== Os01g0191200 – Os01g0191200 protein, Oryza sativa [Q9LG77] ==

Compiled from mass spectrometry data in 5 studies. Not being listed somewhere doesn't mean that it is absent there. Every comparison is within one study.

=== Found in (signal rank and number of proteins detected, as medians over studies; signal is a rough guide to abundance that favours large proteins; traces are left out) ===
* leaf; rank 230 of 6200 (3 studies, 220 to 270)
* shoot; rank 390 of 4300 (1 study)
* shoot (Oryza sativa with Rhizoctonia solani); rank 470 of 4300 (1 study)
* leaf (Oryza sativa with Schizotetranychus oryzae); rank 360 of 510 (1 study)

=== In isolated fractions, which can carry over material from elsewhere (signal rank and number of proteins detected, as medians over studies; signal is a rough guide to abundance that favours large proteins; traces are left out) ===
* chloroplasts, membranes; rank 48 of 440 (1 study)
* shoot, extracellular vesicles (Oryza sativa with Rhizoctonia solani); rank 770 of 3300 (1 study)
* shoot, extracellular vesicles; rank 910 of 3900 (1 study)

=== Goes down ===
* Schizotetranychus oryzae infestation vs control, in leaves of greenhouse-grown Oryza sativa cv. Nipponbare plants: 1.5-fold (n=3)